## PSA2 Protein PHOTOSYSTEM I ASSEMBLY 2, chloroplastic, Arabidopsis thaliana

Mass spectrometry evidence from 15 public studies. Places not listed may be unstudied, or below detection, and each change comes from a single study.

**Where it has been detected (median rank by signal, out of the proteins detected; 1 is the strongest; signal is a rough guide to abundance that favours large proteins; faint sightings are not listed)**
- seedling [no. 1700 of 4300 (4 studies, 1400 to 2500)]
- leaf [no. 1700 of 3200 (3 studies, 1500 to 1900)]
- leaf epidermis (Arabidopsis thaliana with Fusarium graminearum) [no. 2100 of 3600 (1 study)]
- rosette [no. 2300 of 3800 (3 studies, 1600 to 3300)]
- shoot [no. 3000 of 5300 (2 studies, 2500 to 3500)]
- whole plant [no. 3100 of 5500 (2 studies, 3000 to 3200)]

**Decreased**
- var1-1 mutant vs wild type, under cold stress at 12 °C — whole Arabidopsis thaliana plants — quantified only in WT cold (n=3)
- nitrogen starvation vs control with nitrogen, in atg5 knockout — Arabidopsis thaliana plants — 3.1-fold (n=4)
- nitrogen starvation vs control with nitrogen, in atg7 knockout — Arabidopsis thaliana plants — 2.3-fold (n=4)